# Wfdc17 Activated macrophage/microglia WAP domain protein in Mus musculus [Q5SSJ1]

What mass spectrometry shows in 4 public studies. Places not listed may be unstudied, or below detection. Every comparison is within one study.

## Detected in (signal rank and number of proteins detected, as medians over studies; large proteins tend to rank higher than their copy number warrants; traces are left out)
- immortalized bone marrow-derived macrophages | no. 1400 of 3200 (2 studies, 1200 to 1700)
- bone marrow inflammatory monocytes | no. 3600 of 6700 (1 study)

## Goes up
- GATA-2 -77 enhancer mutant vs wild type, in FACS-sorted blood progenitor cells from mice: quantified only in -77 mutant (n=3)